## Os01g0817700 (phosphoglycerate mutase (2,3-diphosphoglycerate-independent)), Oryza sativa

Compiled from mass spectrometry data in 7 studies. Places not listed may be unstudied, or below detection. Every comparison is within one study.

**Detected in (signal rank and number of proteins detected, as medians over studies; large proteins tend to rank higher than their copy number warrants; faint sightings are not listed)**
• seedling | rank 96 of 4200 (1 study)
• shoot | rank 100 of 4300 (1 study)
• shoot (Oryza sativa with Rhizoctonia solani) | rank 100 of 4300 (1 study)
• leaf | rank 210 of 6200 (3 studies, 97 to 420)
• cultured cells | rank 120 of 1900 (1 study)
• leaf (Oryza sativa with Schizotetranychus oryzae) | rank 160 of 510 (1 study)

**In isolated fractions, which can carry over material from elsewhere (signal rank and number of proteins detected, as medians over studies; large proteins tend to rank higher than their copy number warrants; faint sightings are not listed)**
• mature grain, starch granules | rank 87 of 1200 (1 study)
• shoot, extracellular vesicles | rank 300 of 3900 (1 study)
• shoot, extracellular vesicles (Oryza sativa with Rhizoctonia solani) | rank 290 of 3300 (1 study)

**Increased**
• leaves of greenhouse-grown Oryza sativa cv. Nipponbare plants; Schizotetranychus oryzae infestation vs control: 1.5-fold (n=3)